## F57B10.5 GOLD domain-containing protein, Caenorhabditis elegans

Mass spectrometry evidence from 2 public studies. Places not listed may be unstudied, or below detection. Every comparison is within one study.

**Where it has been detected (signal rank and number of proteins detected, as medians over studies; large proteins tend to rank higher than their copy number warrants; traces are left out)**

• L4 larva — #1100 of 6000 (1 study)
• whole body — #1800 of 5800 (2 studies, 1200 to 2500)

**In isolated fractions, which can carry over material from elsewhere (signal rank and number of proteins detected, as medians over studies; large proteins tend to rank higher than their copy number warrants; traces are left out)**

• L4 larva, mitochondria — #420 of 5900 (1 study)